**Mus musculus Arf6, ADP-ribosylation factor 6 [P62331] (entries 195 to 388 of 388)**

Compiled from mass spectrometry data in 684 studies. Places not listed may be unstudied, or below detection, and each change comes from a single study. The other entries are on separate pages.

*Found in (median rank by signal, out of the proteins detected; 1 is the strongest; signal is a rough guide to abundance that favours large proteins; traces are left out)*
• spinal cord neural stem cells [rank 1900 of 5400 (1 study)]
• NCU10K cells [rank 1600 of 3600 (1 study)]
• diaphragm [rank 2100 of 6100 (1 study)]
• muscle [rank 1600 of 3500 (1 study)]
• metaphase II oocytes [rank 1100 of 1600 (1 study)]
• preMegE bone marrow progenitors [rank 1700 of 4200 (1 study)]
• LLC cells [rank 2000 of 5500 (1 study)]
• embryonic cerebral cortex [rank 2100 of 6200 (2 studies, 1900 to 2400)]
• embryonic stem cells [rank 1900 of 4900 (26 studies, middle half 1400 to 2400)]
• lymph node fibroblastic reticular cells [rank 1400 of 2800 (1 study)]
• B cells [rank 2100 of 6000 (3 studies, 1300 to 2100)]
• MEF cells [rank 2000 of 5100 (1 study)]
• GT1-7 cells [rank 1700 of 3700 (1 study)]
• J774A.1 cells [rank 2100 of 5900 (1 study)]
• right ventricle [rank 1900 of 4900 (2 studies, 1500 to 2400)]
• mIMCD-3 cells [rank 2000 of 5100 (2 studies, 1900 to 2100)]
• peripheral nerve [rank 1500 of 2900 (1 study)]
• kidney medullary cells [rank 1800 of 4200 (1 study)]
• bEnd.3 cells [rank 2000 of 5300 (2 studies, 1600 to 2500)]
• Purkinje cells [rank 1400 of 2600 (1 study)]
• alveolar type 2 cells [rank 1700 of 3700 (1 study)]
• MPC3 cells [rank 1400 of 2500 (1 study)]
• pancreatic epithelial cells [rank 2100 of 5400 (1 study)]
• retinal progenitor cells [rank 2000 of 4700 (1 study)]
• synovial fluid [rank 1300 of 2000 (1 study)]
• late 2-cell embryo [rank 2100 of 5200 (2 studies, 1200 to 3000)]
• lens [rank 1600 of 3100 (2 studies, 1100 to 2100)]
• sublingual gland [rank 1800 of 3900 (1 study)]
• cortical neurons [rank 2200 of 5500 (7 studies, 750 to 3900)]
• AML cells [rank 2200 of 5600 (1 study)]
• gastruloids [rank 2100 of 5000 (1 study)]
• cardiomyocytes [rank 1900 of 3900 (2 studies, 1300 to 2500)]
• monocytic MDSCs [rank 1300 of 1900 (1 study)]
• thalamus [rank 2900 of 8800 (1 study)]
• leukemia stem cells [rank 2400 of 6100 (2 studies)]
• cortical cultures [rank 2000 of 4200 (1 study)]
• liver endothelial cells [rank 2000 of 4100 (1 study)]
• glomerular endothelial cells [rank 2000 of 4000 (1 study)]
• soleus muscle [rank 2200 of 4900 (4 studies, 1500 to 2800)]
• anterior presomitic mesoderm [rank 2700 of 7500 (1 study)]
• somites [rank 2700 of 7500 (1 study)]
• reticulocytes [rank 1400 of 2000 (1 study)]
• late 1-cell embryo [rank 2300 of 5200 (2 studies, 1300 to 3300)]
• nucleus pulposus [rank 2100 of 4300 (1 study)]
• osteoclasts [rank 1900 of 3400 (1 study)]
• primary myoblasts [rank 2300 of 5000 (2 studies, 1900 to 2600)]
• marginal zone B cells [rank 2300 of 4900 (1 study)]
• splenic marginal zone B cells [rank 2300 of 4900 (1 study)]
• muscle satellite cells [rank 1700 of 2700 (1 study)]
• blood progenitor cells [rank 2900 of 8300 (1 study)]
• spermatogonia [rank 2800 of 7300 (1 study)]
• blastocyst [rank 2200 of 4400 (3 studies, 1700 to 2900)]
• lung tumor [rank 2300 of 5000 (2 studies, 1800 to 2800)]
• posterior presomitic mesoderm [rank 2800 of 7400 (1 study)]
• neocortex [rank 2400 of 5100 (1 study)]
• cortico-hippocampal neurons [rank 2000 of 3800 (1 study)]
• forebrain excitatory neurons [rank 2300 of 4700 (1 study)]
• peritoneal mast cells [rank 2300 of 4700 (1 study)]
• neural stem cells [rank 2100 of 4000 (3 studies, 1900 to 2600)]
• spleen T cells [rank 1900 of 3300 (1 study)]
• Pfa1 embryonic fibroblasts [rank 1800 of 2800 (1 study)]
• 8-cell embryo [rank 2100 of 3900 (2 studies, 1600 to 2700)]
• morula [rank 2300 of 4300 (2 studies, 1700 to 2800)]
• cortical cultures (Mus musculus with Human alphaherpesvirus 1) [rank 2300 of 4100 (1 study)]
• dentate gyrus [rank 2400 of 4700 (1 study)]
• colon (Mus musculus with Citrobacter rodentium) [rank 2400 of 4700 (1 study)]
• heart [rank 2500 of 4800 (15 studies, middle half 2100 to 2700)]
• naive CD8+ T cells [rank 2400 of 4700 (2 studies, 2300 to 2500)]
• naive CD4+ T cells [rank 2000 of 3100 (1 study)]
• preCFU-E bone marrow progenitors [rank 2400 of 4400 (1 study)]
• gastrocnemius muscle [rank 2400 of 4100 (3 studies, 2000 to 2500)]
• left ventricle [rank 2600 of 4900 (3 studies, 1700 to 3100)]
• fetal liver HSPCs [rank 2300 of 3800 (1 study)]
• blood basophils [rank 2300 of 3700 (1 study)]
• hippocampal CA pyramidal cell layer [rank 2300 of 3800 (1 study)]
• skeletal muscle [rank 2500 of 4200 (6 studies, 1600 to 2900)]
• spermatocytes [rank 3200 of 7000 (1 study)]
• neural retina [rank 3100 of 6200 (2 studies, 1700 to 4500)]
• spinal cord stem cell cultures [rank 2800 of 4900 (1 study)]
• tendon [rank 2400 of 3600 (1 study)]
• round spermatids [rank 3100 of 6100 (2 studies, 2800 to 3400)]
• peritoneal exudate cells [rank 2800 of 4700 (1 study)]
• heart left ventricle [rank 3000 of 5100 (2 studies, 2700 to 3200)]
• B16 cells [rank 3500 of 5600 (1 study)]
• N9 microglia [rank 4200 of 6300 (1 study)]

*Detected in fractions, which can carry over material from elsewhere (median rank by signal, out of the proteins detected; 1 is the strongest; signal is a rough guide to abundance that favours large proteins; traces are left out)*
• brain endothelial cells, extracellular vesicles [rank 180 of 4900 (1 study)]
• T-cell blasts, T-cell immunological synaptosomes [rank 160 of 3300 (1 study)]
• brain microvessels, microvascular fragments [rank 280 of 9100 (1 study)]
• striatum, synaptosomes [rank 360 of 7800 (1 study)]
• 4T1 cells, big extracellular vesicles [rank 130 of 620 (1 study)]
• bone marrow, membranes [rank 500 of 8500 (1 study)]
• cytotoxic T cells, extracellular vesicles [rank 230 of 1500 (1 study)]
• brain, myelin [rank 180 of 840 (4 studies, 130 to 260)]
• splenic dendritic cells, plasma membrane [rank 240 of 1400 (1 study)]
• mesothelial cells, membranes [rank 520 of 6000 (1 study)]
• B16-F10 cells, extracellular vesicles [rank 280 of 1500 (1 study)]
• E0771 LM2 cells, plasma membrane [rank 450 of 3300 (1 study)]
• small intestinal epithelial cells, membranes [rank 650 of 6400 (1 study)]
• cultured cancer cell lines, extracellular vesicles [rank 320 of 1400 (1 study)]
• sciatic nerve, myelin [rank 290 of 1000 (1 study)]
• B16-F1 cells, extracellular vesicles [rank 400 of 1500 (1 study)]
• B16-F1R2 cells, extracellular vesicles [rank 450 of 1500 (1 study)]
• cortical neuron neurites, neurites [rank 790 of 4500 (1 study)]
• dermal microvascular endothelial cells, extracellular vesicles [rank 720 of 3300 (1 study)]
• bone marrow-derived macrophages, phagosomes [rank 580 of 2100 (1 study)]
• liver, cytoplasm [rank 1000 of 6600 (1 study)]
• C2C12 cells, cytoplasm [rank 1100 of 6900 (1 study)]
• hippocampus, synaptosomes [rank 1000 of 5600 (2 studies, 660 to 1400)]
• cortical neuron soma, soma [rank 1000 of 5800 (1 study)]
• T-cell blasts, exosomes [rank 760 of 3100 (1 study)]
• liver, extracellular matrix [rank 730 of 2800 (1 study)]
• spleen, integral membranes [rank 660 of 2200 (1 study)]
• cerebral cortex, synaptosomes [rank 1300 of 8100 (1 study)]
• embryonic stem cells, nucleus [rank 1000 of 4200 (1 study)]
• cerebral cortex, synaptoneurosomes [rank 1500 of 8600 (1 study)]
• hepatic stellate cells, membranes [rank 1000 of 3900 (1 study)]
• brain, extracellular vesicles [rank 1000 of 3700 (1 study)]
• kidney, nuclear extract [rank 1500 of 7200 (1 study)]
• stem cells, chromatin [rank 1100 of 4300 (1 study)]
• small intestinal epithelial cells, cytosol [rank 1200 of 4900 (1 study)]
• lung, nuclear extract [rank 1500 of 7400 (1 study)]
• MH-S cells, extracellular vesicles [rank 1200 of 4300 (1 study)]
• bone marrow neutrophils, neutrophil extracellular traps [rank 1400 of 4600 (1 study)]
• C2C12 cells, nucleus [rank 1600 of 5800 (1 study)]
• cerebral cortex, cytosol [rank 1900 of 8200 (1 study)]
• liver, nuclear extract [rank 1700 of 6500 (1 study)]
• hippocampus, cytosol [rank 1900 of 7800 (1 study)]
• bone marrow, cytoplasm [rank 2000 of 7300 (1 study)]

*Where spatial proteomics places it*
• plasma membrane [E14TG2a cells]

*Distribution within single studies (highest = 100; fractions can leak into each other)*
• podocytes 100, mesangial cells 41, glomerular endothelial cells 14
• spleen 100, lung 95, thymus 77, kidney 37
• cultured microglia 100, BV-2 cells 69, microglia 17
• stomach 100, brain 89, large intestine 82, small intestine 76, down to skeletal muscle 14
• paw skin 100, dorsal spinal cord 59, sciatic nerve 45, dorsal root ganglion 39
• fractions of neural stem cells: whole 100, nucleus 89, cytosol 37
• fractions of 4T1 cells: blebbisomes 100, small extracellular vesicles 69, 2800 g pellet 53, large extracellular vesicles 46, down to motile vesicles 31

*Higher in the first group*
• high-fat diet vs regular chow diet, 6 months — aorta of Ldlr-deficient mice — 2.6-fold (n=4)
• TLR9 ligand added vs none, in wild-type B cells stimulated with anti-IgM and anti-CD40 — splenic CD23+ B cells from mice, purified and stimulated in vitro — 1.3-fold (n=4)
• TLR9 ligand added vs none, in Rock1 knockout B cells stimulated with anti-IgM and anti-CD40 — splenic CD23+ B cells from mice, purified and stimulated in vitro — 1.3-fold (n=4)
• 4 weeks vs 1 week of age — brain of C57BL/6J mice — 1.6-fold (n=9)
• Bud23 knockout (Mck-Cre) vs Cre-negative littermate control — hearts of 26-day-old Bud23 fl/fl mice — quantified only in Bud23 knockout (n=3)
• Lrrc58 siRNA B vs scramble siRNA — primary hepatocytes isolated from mouse liver, cultured — 1.5-fold (n=5)
• day 4 neutrophils vs day 0 progenitors, control cells — neutrophils differentiated from mouse Hoxb8 cells for 4 days vs mouse Hoxb8 cell-derived progenitors, before differentiation — 2-fold (n=3)
• 4 weeks vs 1 week of age — kidney of C57BL/6J mice — 1.8-fold (n=10)
• high-fat diet, L-NAME and chronic hypoxia vs standard chow diet — left ventricle of adult mice — 1.9-fold (n=5)
• chronic hypoxia added to high-fat diet and L-NAME vs high-fat diet and L-NAME alone — left ventricle of adult mice — 1.9-fold (n=5)
• p62 T352A knock-in vs p62 wild type, both with hepatocyte Atg7 knockout — cytoplasmic fraction of livers from 3-month-old C57BL/6 mice — 1.5-fold
• postnatal day 15 vs day 10 — oocytes isolated from mouse ovaries — 1.9-fold (n=6)
• 24 h 2D culture of primary hepatocytes vs whole liver — primary hepatocytes isolated from liver of adult male C57BL/6NTac mice and 2D-cultured vs liver of adult male C57BL/6NTac mice — 2.3-fold (n=8)
• IFN-γ activation vs resting — phagosomes isolated from RAW264.7 mouse macrophages — 6.3-fold (n=3)
• chronic hypoxia vs standard chow diet (normoxia) — right ventricle of adult mice — 1.6-fold (n=4)

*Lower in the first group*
• anti-IgM + anti-CD40 + IL-4 (40 h) vs naive — B cells purified from lymph nodes of adult C57BL/6 mice — 1.5-fold (n=3)
• anti-IgM + IL-4 (40 h) vs naive — B cells purified from lymph nodes of adult C57BL/6 mice — 1.7-fold (n=3)
• insulin glargine vs vehicle, in Atm knockout — cerebellum of adult mice — 1.9-fold (n=3)
• wild-type C. rodentium-attached cells (6 dpi) vs uninfected — EpCAM+ colonic epithelial cells sorted from distal colon of C57BL/6 mice — 3.1-fold (n=3)
• CRM12 C. rodentium-attached cells (6 dpi) vs uninfected — EpCAM+ colonic epithelial cells sorted from distal colon of C57BL/6 mice — 2.7-fold (n=3)
• 96 h vs 0 h — mouse embryonic stem cell-derived gastruloids — 1.6-fold (n=3)
• 120 h vs 0 h — mouse embryonic stem cell-derived gastruloids — 1.7-fold (n=3)
• wild-type Citrobacter rodentium infection vs uninfected — intestinal epithelial cells isolated from the colon of mice — 1.3-fold (n=2)
• anti-THSD7A IgG vs control IgG, in wild-type mice — isolated glomeruli of mice — 1.5-fold (n=7)
• DEN-induced tumor vs saline-treated liver — mitochondria isolated from liver of adult C3H/HeJ mice — 4.4-fold (n=8)
• DEN-induced tumor vs nontumor tissue of DEN-treated mice — mitochondria isolated from liver of adult C3H/HeJ mice — 2.9-fold (n=9)
• hepatocyte-specific HyD-LIR-Venus expression (Alb-Cre) vs HyD-LIR flox/flox control without Cre — livers of 5-week-old HyD-LIR flox/flox mice — 1.9-fold
• CCl4 vs olive oil control — liver of male C57BL/6 mice — 1.3-fold (n=3)
• hepatocyte-specific Atg7 knockout vs control — cytoplasmic fraction of livers from 3-month-old C57BL/6 mice — 1.5-fold
• Ndufs4 knockout vs non-targeting control — allograft tumors of mouse melanoma cells grown in C57BL/6 mice — 1.4-fold (n=4)
• valinomycin vs vehicle — mouse NIH-3T3 fibroblasts — 1.6-fold (n=3)
• glutamatergic neuron-specific Fbxo7 knockout vs wild type — synaptic membrane fraction from striatum of mice — 1.6-fold (n=3)

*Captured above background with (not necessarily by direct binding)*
• FZD4-BioID pull-down vs GFP-BioID pull-down — streptavidin pull-downs of V5-FZD4-BioID from mouse bEnd.3 brain endothelial cells vs streptavidin pull-downs of GFP-BioID from mouse bEnd.3 brain endothelial cells — 3-fold (n=2)
• TurboID-expressing cells vs untransduced cells, both with biotin and PBS — streptavidin pull-downs of biotinylated proteins from BV-2 mouse microglia expressing TurboID alone vs streptavidin pull-downs of biotinylated proteins from untransduced BV-2 mouse microglia — quantified only in TurboID PBS (n=3)
• Nb381-DBF (GRID2-targeted) vs MBF-COOH photosensitizer — biotin-labeled proteins enriched from mouse cerebellum after in vivo photo-proximity labeling with labeling reagent 2 — 2.2-fold (n=2)
• APEX2 labeling vs APEX2-negative control — streptavidin pull-downs from medial forebrain bundle of adult mice with APEX2 expressed in dopaminergic neurons — quantified only in MFB APEX2 (n=4)
• APEX2 labeling vs APEX2-negative control — streptavidin pull-downs from striatum of adult mice with APEX2 expressed in dopaminergic neurons — quantified only in Str APEX2 (n=4)

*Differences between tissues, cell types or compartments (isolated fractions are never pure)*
• big EVs vs small EVs — Mus musculus 4T1 cells — 3.5-fold higher (n=3)
• MoVes vs small EVs — extracellular vesicles from mouse 4T1 breast cancer cells — 2-fold lower (n=3)
• MoVes vs large EVs — extracellular vesicles from mouse 4T1 breast cancer cells — 1.7-fold lower (n=3)
• brain capillary fraction vs whole brain lysate — Mus musculus — 2-fold lower (n=4)
• GFP-positive interneurons vs GFP-negative cells, both from sham mice — Mus musculus — 3.1-fold higher (n=6)
• kidney vs liver, ZT7 — Mus musculus nuclear extract — 2-fold lower (n=3)
• left atrium vs left ventricle — heart tissue of mice — 1.7-fold higher (n=3)
• lobule layer 8 vs lobule layer 1 — hepatocytes sorted by CD73 and E-cadherin from mouse liver — 1.7-fold lower (n=5)
• liver vs brain — Mus musculus — 1.7-fold higher (n=2)
• liver vs brain — Mus musculus — 1.3-fold higher (n=2)
• lung vs kidney — Mus musculus — 2.1-fold higher (n=3)
• mesangial cells vs endothelial cells — Mus musculus — 3-fold higher (n=5)
• nucleus vs cytosol — mouse neural stem cells — 2.3-fold higher (n=4)
• sorted mast cells vs total peritoneal exudate cells — Mus musculus — 2.2-fold higher (n=6)
• pDC vs cDC1 — Mus musculus — 1.6-fold lower (n=4)
• podocytes vs endothelial cells — Mus musculus — 6.9-fold higher (n=5)
• preCFU-E vs preMegE, both wild type — Mus musculus — 1.8-fold lower (n=3)
• epithelial cell-enriched fraction vs whole jejunum tissue — Mus musculus — 1.6-fold higher (n=9)
• TIS vs parental cell lysate — Mus musculus T-cell blasts — 17-fold higher (n=3)
• exosomes vs parental cell lysate — Mus musculus T-cell blasts — 12-fold higher (n=3)

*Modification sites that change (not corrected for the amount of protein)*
• Y150 phosphotyrosine (P62331): Fgfr2 lacking exon 18 vs full-length Fgfr2 — mouse NMuMG mammary epithelial cells stably expressing the indicated construct — 2.6-fold higher (n=3)